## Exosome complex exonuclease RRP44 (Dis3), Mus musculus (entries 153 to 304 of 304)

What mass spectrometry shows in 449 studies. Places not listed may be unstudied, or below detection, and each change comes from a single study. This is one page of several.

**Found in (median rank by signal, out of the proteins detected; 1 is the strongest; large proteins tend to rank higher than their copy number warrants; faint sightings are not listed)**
- peritoneal macrophages	no. 2700 of 6800 (1 study)
- pancreatic cancer cells	no. 2800 of 7100 (1 study)
- gastric epithelial cells	no. 2200 of 4400 (1 study)
- brown adipose tissue	no. 2300 of 4700 (3 studies, 1700 to 3100)
- pancreas	no. 2900 of 7400 (2 studies, 2800 to 3000)
- glomerular endothelial cells	no. 2200 of 4000 (1 study)
- bone marrow neutrophils	no. 2200 of 4000 (3 studies, 1500 to 2500)
- Paneth cells (Mus musculus with Salmonella enterica)	no. 2400 of 4600 (1 study)
- hepatoma cells	no. 3300 of 8600 (1 study)
- brain endothelial cells	no. 2900 of 6400 (2 studies, 2500 to 3200)
- RAW264.7 cells (Mus musculus with Streptococcus suis)	no. 1900 of 2800 (1 study)
- mesangial cells	no. 2100 of 3500 (1 study)
- Hoxb8-derived neutrophils	no. 2300 of 3900 (1 study)
- Neuro-2a cells	no. 3100 of 7200 (2 studies, 1900 to 4300)
- C2C12 myotubes	no. 2700 of 5400 (2 studies, 1900 to 3400)
- small intestine	no. 2900 of 6000 (2 studies, 2500 to 3200)
- visceral adipose tissue	no. 3500 of 8700 (1 study)
- heart left ventricle	no. 2700 of 5100 (2 studies, 2400 to 2900)
- small intestine epithelium	no. 2400 of 4200 (2 studies, 2300 to 2500)
- liver sinusoidal endothelial cells	no. 3000 of 6500 (1 study)
- kidney	no. 3000 of 6300 (14 studies, middle half 2300 to 3900)
- liver endothelial cells	no. 2400 of 4100 (1 study)
- heart	no. 2900 of 5900 (6 studies, 2400 to 4100)
- subcutaneous adipose tissue	no. 3500 of 8700 (1 study)
- liver	no. 2900 of 5700 (43 studies, middle half 2300 to 3400)
- proximal colon	no. 2900 of 5900 (1 study)
- distal colon	no. 3000 of 6000 (1 study)
- striatum	no. 3400 of 7800 (3 studies, 3300 to 5100)
- splenic red pulp macrophages	no. 3100 of 6400 (1 study)
- pancreatic islets	no. 3300 of 7200 (4 studies, 2700 to 4200)
- brain	no. 3300 of 7300 (8 studies, middle half 2600 to 4000)
- lung	no. 3100 of 6600 (11 studies, middle half 2400 to 3600)
- blood myeloid cells	no. 3000 of 6000 (1 study)
- reprogrammed hepatocytes	no. 2400 of 3800 (1 study)
- cortical cultures	no. 2600 of 4200 (1 study)
- nucleus pulposus	no. 2600 of 4300 (1 study)
- stomach	no. 3500 of 7700 (3 studies, 3200 to 3900)
- thoracic aorta	no. 3500 of 7900 (1 study)
- cortical GFP-negative cells	no. 2500 of 3900 (2 studies, 2100 to 2900)
- cultured microglia	no. 3400 of 7000 (1 study)
- macrophages	no. 3000 of 5500 (2 studies, 2500 to 3500)
- GT1-7 cells	no. 2700 of 4200 (1 study)
- adipose tissue	no. 3300 of 6500 (1 study)
- NCU10K cells	no. 2500 of 3600 (1 study)
- glomerulus	no. 2800 of 4200 (1 study)
- large intestine	no. 3700 of 7300 (1 study)
- intestinal epithelial cells	no. 3700 of 7300 (1 study)
- cecum	no. 2800 of 4200 (1 study)
- sciatic nerve	no. 3700 of 7100 (2 studies, 3500 to 3900)
- cerebral cortex	no. 3700 of 7100 (4 studies, 2600 to 4500)
- colon epithelium (Mus musculus with Citrobacter rodentium)	no. 3500 of 6300 (1 study)
- right atrium	no. 3300 of 5500 (2 studies, 3200 to 3500)
- mast cells	no. 3700 of 6600 (1 study)
- femur	no. 3600 of 6200 (1 study)
- cerebellum	no. 3700 of 6600 (5 studies, 2400 to 4100)
- forearm bone	no. 3700 of 6400 (1 study)
- diaphragm	no. 3700 of 6100 (1 study)
- aorta	no. 3300 of 4800 (1 study)
- skeletal muscle	no. 3800 of 6500 (3 studies, 2100 to 4000)
- hippocampus	no. 4100 of 7300 (5 studies, 3000 to 5100)
- right ventricle	no. 3400 of 5100 (1 study)
- left atrium	no. 3500 of 5300 (2 studies, 3400 to 3600)
- midbrain	no. 3500 of 5100 (1 study)
- gonadal white adipocytes	no. 4300 of 7600 (1 study)
- pelvis	no. 3800 of 6100 (1 study)
- intestine	no. 4400 of 7600 (3 studies, 1900 to 5200)
- thalamus	no. 4900 of 8800 (1 study)
- astrocytes	no. 4400 of 6800 (2 studies, 3800 to 4900)
- dorsal root ganglion	no. 5000 of 8800 (2 studies, 4600 to 5500)

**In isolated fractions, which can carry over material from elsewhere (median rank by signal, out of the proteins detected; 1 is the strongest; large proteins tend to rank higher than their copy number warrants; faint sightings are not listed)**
- embryonic fibroblasts, chromatin gradient fraction 5	no. 91 of 570 (1 study)
- epiblast stem cells, chromatin	no. 260 of 4000 (1 study)
- SCLC cells, extracellular vesicles	no. 210 of 2300 (1 study)
- embryonic stem cells, chromatin	no. 290 of 3500 (5 studies, 150 to 690)
- embryonic stem cells, nuclear extract	no. 330 of 3200 (2 studies, 240 to 410)
- early differentiated embryonic stem cells, chromatin	no. 380 of 4200 (1 study)
- embryonic fibroblasts, chromatin gradient fraction 4	no. 320 of 1900 (1 study)
- embryonic stem cells, cytosol	no. 490 of 3300 (1 study)
- J774 macrophages, light membranes	no. 540 of 3100 (1 study)
- liver, nucleus	no. 560 of 2800 (1 study)
- embryonic stem cells, nucleus	no. 700 of 4200 (3 studies, 350 to 830)
- retina outer nuclear layer, outer nuclear layer	no. 610 of 3200 (1 study)
- embryonic fibroblasts, chromatin gradient fraction 2	no. 520 of 1900 (1 study)
- MH-S cells, extracellular vesicles	no. 790 of 4300 (1 study)
- C2C12 cells, nucleus	no. 950 of 5800 (1 study)
- retina photoreceptor segments, photoreceptor segments	no. 690 of 3000 (1 study)
- RAW264.7 cells, phagosomes	no. 700 of 2800 (1 study)
- pancreatic cancer cells, culture medium	no. 700 of 2800 (1 study)
- C2C12 cells, cytoplasm	no. 1200 of 6900 (1 study)
- mesothelial cells, cytosol	no. 1000 of 4200 (1 study)
- stem cells, chromatin	no. 1100 of 4300 (1 study)
- pancreas, soluble fraction	no. 1000 of 4000 (1 study)
- bone marrow, cytoplasm	no. 1500 of 7300 (1 study)
- bone marrow, membranes	no. 1800 of 8500 (1 study)
- pluripotent stem cells, chromatin	no. 1600 of 5600 (1 study)
- heart left ventricle, soluble fraction	no. 1600 of 5500 (1 study)
- cerebral cortex, cytosol	no. 2300 of 8200 (1 study)

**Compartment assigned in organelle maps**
- nucleus	liver
- cytosol	RAW264.7 cells

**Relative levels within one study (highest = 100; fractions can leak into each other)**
- spleen 100, thymus 92
- blastocyst 100, 8-cell embryo 56, morula 55, 4-cell embryo 28, down to MII oocytes 5
- microglia 100, BV-2 cells 57, cultured microglia 18
- kidney 100, liver 94, brain 56
- spleen 100, bone marrow 96, small intestine 82, stomach 59, down to brain 27
- paw skin 100, dorsal spinal cord 47, dorsal root ganglion 39, sciatic nerve 30

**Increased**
- 8-cell embryo vs 4-cell embryo [mouse oocytes and preimplantation embryos]: 1.8× (n=3)
- blastocyst vs full-grown oocyte [blastocysts from C57BL/6J female x PWK/PhJ male mice, cultured in vitro from 8-cell embryos vs full-grown oocytes of C57BL/6J female mice]: quantified only in Blastocyst (n=2)
- NAE1 knockout vs wild type [activated CD8+ T cells from mice]: 1.7× (n=4)
- 2iL to serum/LIF for 3 days vs 2iL [mouse E14Tg2a embryonic stem cells]: 1.6× (n=3)
- 2iL to serum/LIF for 7 days vs 2iL [mouse E14Tg2a embryonic stem cells]: 1.5× (n=3)
- postnatal day 30 vs postnatal day 1, wild type [whole lenses of postnatal day 30 C57BL/6J mice vs whole lenses of postnatal day 1 C57BL/6J mice]: 2.1× (n=3)
- liver-specific Lonp1 knockout vs wild type [liver of mice]: 1.9× (n=3)
- 4F mini-oocytes (day 21) vs in vivo fully grown oocytes [oocyte-like cells (mini-oocytes) induced in culture from mouse embryonic stem cells vs fully grown oocytes collected from ovaries of mice]: 4.8× (n=3)
- 8F mini-oocytes (day 21) vs in vivo fully grown oocytes [oocyte-like cells (mini-oocytes) induced in culture from mouse embryonic stem cells vs fully grown oocytes collected from ovaries of mice]: 4.7× (n=3)

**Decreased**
- midostaurin (100 nM, 24 h) vs untreated [subcellular fractions of mouse Ba/F3 cells expressing FLT3-ITD in the juxtamembrane domain]: 1.6× (n=3)
- Compound 27 Elovl1 inhibitor (5 days) vs vehicle [cytoplasmic fraction of bone marrow cells from INR leukemic mice co-cultured with bone marrow endothelial cells]: 1.6× (n=3)
- 4 weeks vs 1 week of age [brain of C57BL/6J mice]: 2.2× (n=9)
- CMTR1 conditional knockout (Emx1-Cre) vs wild type [hippocampus of 10-week-old male mice]: 1.3× (n=4)
- day 4 neutrophils vs day 0 progenitors, control cells [neutrophils differentiated from mouse Hoxb8 cells for 4 days vs mouse Hoxb8 cell-derived progenitors, before differentiation]: 1.8× (n=3)
- IL-4 vs untreated [cultured primary mouse mast cells]: 1.7× (n=4)
- IgE and IL-4 vs untreated [cultured primary mouse mast cells]: 1.7× (n=4)
- IL-4 and IL-33 vs untreated [cultured primary mouse mast cells]: 1.6× (n=4)
- IgE, IL-4 and IL-33 vs untreated [cultured primary mouse mast cells]: 1.8× (n=4)
- tirapazamine-resistant subline (kept in 5 µM tirapazamine) vs parental line [mouse MH22a hepatoma cells]: 1.3× (n=3)
- valinomycin vs vehicle [mouse NIH-3T3 fibroblasts]: quantified only in DMSO control (n=3)
- postnatal day 5 vs day 2 [oocytes isolated from mouse ovaries]: 2.7× (n=6)
- Rho P23H/WT retinitis pigmentosa model vs wild type [retinas of adult C57BL/6J mice]: 1.6× (n=8)
- zygotene vs leptotene spermatocytes [sorted male germ cells from mouse testis]: 1.5× (n=3)
- activated (CD11a-positive) vs control (CD11a-negative) CD4+ T cells, in P2rx7 knockout mice [flow-sorted splenic CD4+ T cells from Plasmodium chabaudi-infected mice at day 6 of infection]: 1.6× (n=3)

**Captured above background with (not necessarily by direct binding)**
- anti-GR pull-down vs IgG pull-down, in wild-type cells [anti-GR ChIP pull-downs from mouse embryonic fibroblasts]: quantified only in wild-type GR (n=3)
- EdU pulse vs DMSO control, harvested immediately [streptavidin pull-downs of EdU-labelled DNA-bound proteins from murine polyomavirus-infected C57 mouse embryonic fibroblasts]: 29× (n=5)
- EdU pulse-chase (2 h) vs DMSO control with 2 h chase [streptavidin pull-downs of EdU-labelled DNA-bound proteins from murine polyomavirus-infected C57 mouse embryonic fibroblasts]: 8.5× (n=5)
- Morc3-3xFLAG pull-down vs untagged control pull-down [anti-FLAG pull-downs from crosslinked chromatin of mouse embryonic stem cells]: quantified only in Morc3-FLAG (n=3)
- wild-type Morc3-3xFLAG rescue pull-down vs untagged control pull-down [anti-FLAG pull-downs from crosslinked chromatin of mouse embryonic stem cells]: quantified only in Morc3 wt rescue (n=3)
- Smarca5-FLAG pull-down vs untagged wild-type control pull-down [anti-FLAG pull-downs from nuclear lysates of mouse embryonic stem cells]: quantified only in Smarca5-FLAG (n=3)
- EU-labelled vs no-EU control, 6 h of NANOG degradation [EU-RNA click-chemistry pull-downs from mouse embryonic stem cells]: 2.3× (n=3)
- mTurbo-RBM7 (10 min biotin) vs untagged cells (10 min biotin) [streptavidin pull-downs from mouse embryonic stem cells]: 5.7× (n=3)
- HDAC6 pull-down in wild-type vs HDAC6 knockout cells, both treated with cytochalasin D [anti-HDAC6 pull-downs from mouse fibroblast cells]: 10× (n=3)

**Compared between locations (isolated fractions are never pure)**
- kidney vs brain [Mus musculus]: 1.8× higher (n=2)
- kidney vs liver, ZT4 [Mus musculus nuclear extract]: 2.4× lower (n=3)
- kidney vs liver, ZT7 [Mus musculus nuclear extract]: 2.2× lower (n=3)
- liver vs brain [Mus musculus]: 1.4× higher (n=2)
- liver vs brain [Mus musculus]: 1.7× higher (n=2)
- lung vs liver, ZT7 [Mus musculus nuclear extract]: 2.2× lower (n=3)
- epithelial cell-enriched fraction vs whole jejunum tissue [Mus musculus]: 1.6× lower (n=9)
- TIS vs parental cell lysate [Mus musculus T-cell blasts]: 23× lower (n=3)
- exosomes vs parental cell lysate [Mus musculus T-cell blasts]: 11× lower (n=3)
- TIS vs parental cell lysate [Mus musculus T-cell blasts]: 31× lower (n=3)
- exosomes vs parental cell lysate [Mus musculus T-cell blasts]: 7.3× lower (n=3)

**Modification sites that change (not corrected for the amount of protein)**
- T947 phosphorylation (Q9CSH3): insulin (100 nM, 10 min) vs no insulin, in control cells [mouse 3T3-L1 adipocytes differentiated in culture]: 2.6× higher (n=6)
- T947 phosphorylation (Q9CSH3): insulin (100 nM, 10 min) vs no insulin, in dexamethasone-treated cells [mouse 3T3-L1 adipocytes differentiated in culture]: 2.1× higher (n=4)
- T947 phosphorylation (Q9CSH3): insulin (100 nM, 10 min) vs no insulin, in MPQ-treated cells [mouse 3T3-L1 adipocytes differentiated in culture]: 2.2× higher (n=4)
- T947 phosphorylation (Q9CSH3): dexamethasone vs untreated, both insulin-stimulated [mouse 3T3-L1 adipocytes differentiated in culture]: 3.8× lower (n=4); this study has 2 more such comparisons